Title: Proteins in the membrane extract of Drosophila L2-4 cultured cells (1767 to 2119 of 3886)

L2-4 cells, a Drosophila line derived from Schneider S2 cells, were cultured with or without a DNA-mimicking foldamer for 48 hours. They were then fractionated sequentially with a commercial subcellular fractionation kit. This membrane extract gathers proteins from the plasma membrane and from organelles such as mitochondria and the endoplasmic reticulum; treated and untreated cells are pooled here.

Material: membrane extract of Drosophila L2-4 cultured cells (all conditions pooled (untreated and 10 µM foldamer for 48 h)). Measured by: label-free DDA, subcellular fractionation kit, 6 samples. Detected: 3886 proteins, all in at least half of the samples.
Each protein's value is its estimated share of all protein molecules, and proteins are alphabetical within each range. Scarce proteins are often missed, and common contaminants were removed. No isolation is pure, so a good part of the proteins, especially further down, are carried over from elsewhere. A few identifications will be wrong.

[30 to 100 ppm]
* Acyl-CoA binding protein 1, isoform A (Acbp1)
* Ankyrin repeat domain-containing protein 49 (Ankrd49)
* LD19311p (anon-WO0118547.268)
* UBX domain-containing protein 4 (anon-WO0172774.24)
* ADP-ribosylation factor related protein 1 (Arfrp1)
* Arouser, isoform C (aru)
* OCIA domain-containing protein 1 (asrij)
* LP07417p (BcDNA:LP07417)
* RE12890p (BcDNA:RE12890)
* Leucine carboxyl methyltransferase 1 (BG:DS09217.4)
* Protein bicaudal D (BicD)
* Bystin (bys)
* Splicing factor Cactin (cactin)
* Calpain-B (CalpB)
* Cytochrome c oxidase assembly factor 3, mitochondrial (Ccdc56)
* Cyclin-dependent kinase 12 (Cdk12)
* Ceramide transfer protein (cert)
* Uncharacterized protein, isoform D (CG11076-RA)
* Histone PARylation factor 1-like (CG1218)
* Uncharacterized protein, isoform C (CG12945-RB)
* rRNA methyltransferase 3, mitochondrial (CG14100)
* Late endosomal/lysosomal adaptor and MAPK and MTOR activator 1 (CG14184-RB)
* UPF0488 protein CG14286 (CG14286)
* FI03455p (CG2396)
* LD12611p (CG5340)
* Esterase CG5412 (CG5412)
* PITH domain-containing protein CG6153 (CG6153)
* Phospholipid-transporting ATPase (CG6263)
* RNA helicase (cg9143)
* Charged multivesicular body protein 2b (CHMP2B)
* CTP synthase (Ctps)
* Cullin homolog 1 (Cul1)
* Cullin 3, isoform C (Cul3)
* Cullin 4, isoform A (Cul4)
* Crossveinless (cv)
* Probable cytochrome P450 6a17 (Cyp6a17)
* Cytochrome P450 9c1 (Cyp9c1)
* 2',5'-phosphodiesterase 12 (d3635)
* KRR1 small subunit processome component homolog (dbe)
* DEAD box protein 21E2 (Dbp21E2)
* Endoribonuclease Dcr-2 (Dcr-2)
* ATP-dependent RNA helicase Ddx1 (Ddx1)
* Distal membrane arm assembly component 2 (Dmac2)
* Uncharacterized protein, isoform D (Dmel\CG1275)
* SD05512p (Dmel\CG13384)
* RE68566p (Dmel\CG13893)
* FI11682p (Dmel\CG14985)
* RE34668p (Dmel\CG15611)
* Uncharacterized protein, isoform B (Dmel\CG17493)
* RE41154p1 (Dmel\CG17508)
* LP02352p (Dmel\CG18596)
* m7GpppX diphosphatase (Dmel\CG2091)
* GEO08456p1 (Dmel\CG30373)
* Uncharacterized protein, isoform A (Dmel\CG30392)
* Small integral membrane protein 8 (Dmel\CG32448)
* FI19011p1 (Dmel\CG32638)
* FI05338p (Dmel\CG33116)
* Protein YIPF (Dmel\CG3652)
* RRM domain-containing protein (Dmel\CG3808)
* LD36772p (Dmel\CG4612)
* LD38433p (Dmel\CG5112)
* GEO08987p1 (Dmel\CG5323)
* FI07970p (Dmel\CG5346)
* LD23647p (Dmel\CG5787)
* LD30822p (Dmel\CG6293)
* N-acyl-aliphatic-L-amino acid amidohydrolase (Dmel\CG6726)
* Endoplasmic reticulum-Golgi intermediate compartment protein 3 (Dmel\CG7011)
* RE40914p (Dmel\CG7071)
* Mitochondrial import inner membrane translocase subunit Tim21 (Dmel\CG7382)
* GTPase Era, mitochondrial (Dmel\CG7488)
* GH07340p (Dmel\CG7556)
* FI02011p (Dmel\CG7800)
* GH14121p (Dmel\CG8043)
* RE25723p (Dmel\CG8173)
* LD21733p (Dmel\CG8379)
* Malectin domain-containing protein (Dmel\CG9257)
* Phenoloxidase-activating factor 2 (Dmel\CG9372)
* GH19483p (Dmel\CG9581)
* Veneno (Dmel\CG9684)
* RNA helicase (DmRH5)
* DNA polymerase interacting tetratricopeptide repeat-containing, protein of 47 kDa (Dpit47)
* Tyrosine-protein kinase Drl (drl)
* EG:BACR19J1.2 protein (EG:BACR19J1.2)
* GPN-loop GTPase (EG:BACR7A4.17)
* Eukaryotic translation initiation factor 2B subunit delta, isoform B (eIF2B-delta)
* Ethanol sensitive with low memory, isoform A (elm)
* Membrane magnesium transporter (EMC5)
* FI21813p1 (FBpp0074674)
* Pre-mRNA-splicing regulator female-lethal(2)D (fl(2)d)
* Protein 60A (gbb)
* Glycogen phosphorylase (Glyp)
* Glutamine synthetase 1, mitochondrial (Gs1)
* Glutathione S transferase O1 (GstO1)
* Glutathione S transferase T3, isoform A (GstT3)
* Host cell factor (Hcf)
* Phosphotransferase (Hex-A)
* Houki (Hou)
* FI06908p (HP1b)
* Poly(A) polymerase (hrg)
* Ribosome biogenesis protein NSA2 homolog (Ip259)
* Kurtz arrestin (krz)
* LD40707p (l(1)G0289)
* Dynactin subunit 6 (l(2)37Ce)
* Lamin-B receptor (LBR)
* Lipin isoform J (Lpin)
* CDK-activating kinase assembly factor MAT1 (Mat1)
* Mitoferrin (mfrn)
* Chromodomain-helicase-DNA-binding protein Mi-2 homolog (Mi-2)
* MOB kinase activator-like 4 (Mob4)
* Protein MON2 homolog (mon2)
* Brahma associated protein 155 kDa (mor)
* Mannose-6-phosphate isomerase (Mpi)
* Large ribosomal subunit protein uL10m (mRpL10)
* Mitochondrial ribosomal protein L21, isoform A (mRpL21)
* Large ribosomal subunit protein uL22m (mRpL22)
* Mitochondrial ribosomal protein L27, isoform A (mRpL27)
* Large ribosomal subunit protein mL41 (mRpL41)
* Large ribosomal subunit protein mL49 (mRpL49)
* Large ribosomal subunit protein bL9m (mRpL9)
* Small ribosomal subunit protein bS16m (mRpS16)
* LD06441p (mRpS35)
* Transcription termination factor, mitochondrial (mTTF)
* Unconventional myosin ID (Myo31DF)
* Nicastrin (Nct)
* NADH dehydrogenase [ubiquinone] iron-sulfur protein 6, mitochondrial (ND-13A)
* Deoxyhypusine hydroxylase (nero)
* RNA-binding protein spenito (nito)
* Protein Notchless (Nle)
* Bifunctional lysine-specific demethylase and histidyl-hydroxylase NO66 (NO66)
* Sodium/potassium-transporting ATPase subunit beta-2 (nrv2)
* Cytosolic Fe-S cluster assembly factor Nubp1 homolog (Nubp1)
* Cytosolic Fe-S cluster assembly factor Nubp2 homolog (Nubp2)
* BcDNA.GH11023 (Nulp1)
* Nuclear pore glycoprotein p62 (Nup62)
* Nuclear pore complex protein Nup75 (Nup75)
* Adaptor protein complex AP-3 small chain sigma3 (or)
* Platelet-activating factor acetylhydrolase IB subunit beta homolog (Paf-AHalpha)
* Serine/threonine-protein kinase Pak (Pak)
* Non-specific serine/threonine protein kinase (Pak3)
* LD25351p (Papss)
* Proton-coupled amino acid transporter-like protein pathetic (path)
* GEO07442p1 (PDCD-5)
* Peroxin-19 (Pex19)
* Polypeptide N-acetylgalactosaminyltransferase 5 (Pgant5)
* Plexin A, isoform A (PlexA)
* DNA-directed RNA polymerase II subunit RPB7 (Polr2G)
* Protein Peter pan (ppan)
* Protoporphyrinogen oxidase (Ppox)
* Prominin-like protein (promL)
* Precursor RNA processing 3, isoform A (Prp3)
* Pre-mRNA-processing factor 31 (Prp31)
* Pre-mRNA-processing factor 39 (Prp39)
* Presenilin homolog (Psn)
* Phosphatidylglycerophosphatase and protein-tyrosine phosphatase 1 (PTPMT1)
* Quemao, isoform C (qm)
* GH16429p (RagC-D)
* Receptor mediated endocytosis 8, isoform B (Rme-8)
* Ribonuclease Z, mitochondrial (RNaseZ)
* RNA-binding protein 4F (Rnp4F)
* FI06805p (Rrp46)
* NAD(P)H oxidoreductase RTN4IP1, mitochondrial (Rtn4ip1)
* Something about silencing protein 10 (Sas10)
* Wiskott-Aldrich syndrome protein family member (SCAR)
* AT19154p (Scox)
* Splicing factor 3B subunit 6 (Sf3b6)
* Protein kinase shaggy (sgg)
* NADH dehydrogenase (ubiquinone) complex I, assembly factor 6 homolog (sicily)
* FI07225p (Ski6)
* Serine--tRNA synthetase-like protein Slimp (Slimp)
* Calcium-transporting ATPase (SPoCk)
* Stimulator of interferon genes protein homolog (Sting)
* AT20596p (Strip)
* Surfeit locus protein 6 homolog (Surf6)
* Phosphoinositide 5-phosphatase (Synj)
* Syntaxin-5 (Syx5)
* Transforming acidic coiled-coil protein, isoform J (tacc)
* Mitochondrial import inner membrane translocase subunit TIM14 (Tim14)
* Transmembrane protein 126 (Tmem126)
* SD03655p (Tmep)
* Tetratricopeptide repeat protein 2 (Tpr2)
* tRNA (cytidine(32)-2'-O)-methyltransferase (Trm7-32)
* Trafficking protein particle complex subunit 5 (Trs31)
* LD38689p (TTLL12)
* Ubiquitin-conjugating enzyme E2 G2 (Ubc7)
* Probable Ufm1-specific protease 2 (Ufsp2)
* Protein lin-7 homolog (veli)
* Nucleolar protein 12 (vito)
* Augmin complex subunit wac (wac)
* Serine/arginine-rich splicing factor x16 (x16)
* Transcriptional coactivator yorkie (yki)
* U4/U6.U5 small nuclear ribonucleoprotein 27 kDa protein (ytr)

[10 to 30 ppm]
* Prolyl-tRNA synthetase (Aats-pro)
* Abelson interacting protein, isoform C (Abi)
* Acinus, isoform A (Acn)
* 1,4-alpha-glucan branching enzyme (AGBE)
* Putative RNA-binding protein Alsin2 (Alsin2)
* IP13529p (anon-21Cb)
* Aldehyde oxidase 3, isoform A (AOX3)
* Protein archease-like (Archease)
* Protein asteroid (ast)
* RNA polymerase II-associated factor 1 homolog (atms)
* Uncharacterized protein, isoform A (BcDNA.GH02384)
* SET and MYND domain-containing protein 4 (BcDNA.LD29892)
* Trafficking protein particle complex subunit (Bet5)
* Histone deacetylase complex subunit SAP18 (Bin1)
* Borealin (borr)
* Bunker gear (bug)
* Crammer (cer)
* Polyribonucleotide nucleotidyltransferase (CG11337-RD)
* RE70333p (cg1316)
* LD06737p1 (CG13886)
* Uncharacterized protein, isoform A (CG17715-RC)
* Persulfide dioxygenase ETHE1, mitochondrial (CG30022;CG30023)
* Queuine tRNA-ribosyltransferase accessory subunit 2 (CG3434)
* Pescadillo homolog (CG4364)
* Palmitoyltransferase (CG5196-RA)
* MIP14680p (CG8026-RB)
* GEO02273p1 (CG8810)
* 26S proteasome non-ATPase regulatory subunit 9 (CG9588)
* RING-type E3 ubiquitin transferase (CHIP)
* 7-methylguanosine phosphate-specific 5'-nucleotidase (cN-IIIB)
* WD repeat-containing protein 55 homolog (Ctf4)
* Protein cueball (cue)
* G2/mitotic-specific cyclin-B (CycB)
* Cyclin-H (CycH)
* Cytoplasmic FMR1-interacting protein (Cyfip)
* Augmin complex subunit dgt6 (dgt6)
* Alkyl transferase (Dhdds)
* Dis3, isoform A (Dis3)
* RE59932p (Dmel\CG12121)
* RE18169p (Dmel\CG12576)
* Arrestin_C domain-containing protein (Dmel\CG14696)
* LD23868p (Dmel\CG16721)
* Histidine protein methyltransferase 1 homolog (Dmel\CG17219)
* propanoyl-CoA C-acyltransferase (Dmel\CG17597)
* IP11040p (Dmel\CG18547)
* Complex III assembly factor LYRM7 (Dmel\CG34150)
* U5 small nuclear ribonucleoprotein 40 kDa protein (Dmel\CG3436)
* GH19557p (Dmel\CG42371)
* LD27920p (Dmel\CG4806)
* Ketimine reductase mu-crystallin (Dmel\CG4872)
* Mitochondrial inner membrane protease ATP23 (Dmel\CG5131)
* RE18415p (Dmel\CG5516)
* RE28271p (Dmel\CG5726)
* GH01188p (Dmel\CG5886)
* Protein FAM98B (Dmel\CG5913)
* LD07988p (Dmel\CG8578)
* Protein-lysine N-methyltransferase CG9643 (Dmel\CG9643)
* Dietary and metabolic glutamate transporter (dmGlut)
* U3 small nucleolar RNA-associated protein 15 homolog (EG:25E8.3)
* Protein KTI12 homolog (EG:39E1.2)
* EG:8D8.4 protein (EG:8D8.4)
* Eukaryotic translation initiation factor 2D (eIF2D)
* Elongator complex protein 1 (Elp1)
* Fasciclin-1 (Fas1)
* Tubulin gamma-1 chain (gammaTub23C)
* carboxylesterase (gas)
* GILT-like protein 1 (GILT1)
* Galactosylgalactosylxylosylprotein 3-beta-glucuronosyltransferase I (GlcAT-I)
* Structural maintenance of chromosomes protein (glu)
* Golgi SNAP receptor complex member 1 (Gos28)
* Protein groucho (gro)
* Glutathione S-transferase D5 (GstD5)
* Glutathione S transferase E11, isoform A (GstE11)
* Protein HBS1 (HBS1)
* ABC-type heme transporter ABCB6 (Hmt-1)
* Protein hook (hook)
* Serine/threonine-protein kinase hippo (hpo)
* Inner centromere protein, isoform A (Incenp)
* Zinc finger protein indra (indra)
* Kinase (Ipk2)
* ATP-dependent DNA helicase 2 subunit 1 (Irbp)
* Amino acid transporter protein JHI-21 (JhI-21)
* Tudor domain-containing protein krimp (krimp)
* FAD-dependent oxidoreductase domain-containing protein 1 homolog (l(2)37Bb)
* LD47540p (l(2)k09848)
* Coiled-coil-helix-coiled-coil-helix domain containing 3 (l(3)03670)
* Cytochrome c oxidase assembly protein COX20, mitochondrial (l(3)87Df)
* Laminin subunit alpha (LanA)
* Transcription termination factor 2 (lds)
* Lysophosphatidylcholine acyltransferase (LPCAT)
* EG:BACN32G11.3 protein (Lrpprc2)
* Transmembrane GTPase Marf (Marf)
* Nucleolar protein 6 (Mat89Ba)
* Nuclear pore complex protein Nup88 (mbo)
* Aspartyl-tRNA synthetase, mitochondrial, isoform A (mdy)
* LD06557p (mip40)
* LD25378p (mnd)
* GEO07784p1 (Mpp6)
* NuA4 complex subunit EAF3 homolog (MRG15)
* Multidrug resistance protein 4 (Mrp4)
* Large ribosomal subunit protein bL19m (mRpL19)
* 28S ribosomal protein S18-2, mitochondrial (mRpS18B)
* Lysosomal dipeptide transporter MFSD1 (mrva)
* Augmin complex subunit msd5 (msd5)
* Misshapen, isoform A (msn)
* RNA helicase (Mtr4)
* Acylglycerol kinase, mitochondrial (Mulk)
* Nicotinic acetylcholine receptor beta 3 (Dbeta3) subunit (nAChRbeta3)
* NADH dehydrogenase [ubiquinone] 1 alpha subcomplex assembly factor 3 (NdufAF3)
* LP16634p (Nepl6)
* Nucleolar complex protein 2 (Noc2)
* Protein no-on-transient A (nonA)
* Nuclear pore complex protein Nup93-1 (Nup93-1)
* GH26007p (Ostm1)
* General vesicular transport factor p115 (p115)
* Pyrroline-5-carboxylate reductase (P5cr)
* LD29223p (par-6)
* Phosphoribosylformylglycinamidine synthase (Pfas)
* Metallophosphoesterase 1 homolog (PGAP5)
* Phosphatidylinositol 4-kinase type 2 (Pi4KIIalpha)
* GPI mannosyltransferase 3 (PIG-B)
* LD33695p (pins)
* Peroxisomal membrane protein 34, isoform A (PMP34)
* DNA-directed RNA polymerase II subunit RPB3 (Polr2C)
* Phagocyte signaling-impaired protein (psidin)
* Phosphatidylserine synthase (Pss)
* Pseudouridylate synthase 7 homolog (Pus7)
* Ran-binding proteins 9/10 homolog (RanBPM)
* AP-3 complex subunit beta (rb)
* CCR4-NOT transcription complex subunit 9 (Rcd-1)
* Rab proteins geranylgeranyltransferase component A (Rep)
* Rhea, isoform H (rhea)
* Gem-associated protein 5 (rig)
* mRNA cap guanine-N(7) methyltransferase (Rnmt)
* Synapse-associated protein of 47 kDa (Sap47)
* Actin-histidine N-methyltransferase (Setd3)
* LD45152p (Sf3b2)
* Sideroflexin-2 (Sfxn2)
* Protein alan shepard (shep)
* E3 ubiquitin-protein ligase HRD1 (sip3)
* RE15265p (Sms)
* LD13361p (Snx27)
* Paraplegin, isoform A (Spg7)
* Transcription elongation factor SPT5 (Spt5)
* SR protein kinase, isoform A (SRPK)
* Protein unc-13 homolog 4B (stac)
* Zinc finger protein swm (swm)
* TBC1 domain family member 23 (TBC1D23)
* Tubulin-specific chaperone D (TBCD)
* Probable tRNA N6-adenosine threonylcarbamoyltransferase (Tcs3)
* GEO13367p1 (Tom6)
* FI16517p1 (Trax)
* Serine/threonine-protein kinase tricornered (trc)
* tRNA (guanine(26)-N(2))-dimethyltransferase (Trm1)
* tRNA (guanine(9)-N(1))-methyltransferase Trmt10A (Trmt10A)
* Ubiquitin-conjugating enzyme E2-22 kDa (Ubc4)
* LD21102p (Ugt35A1)
* FI21225p1 (unc-45)
* LD08195p (Unc-76)
* RNA-binding protein Unr (Unr)
* Ubiquinol-cytochrome c reductase complex assembly factor 1 (Uqcc1)
* Zinc-finger protein at 72D, isoform B (Zn72D)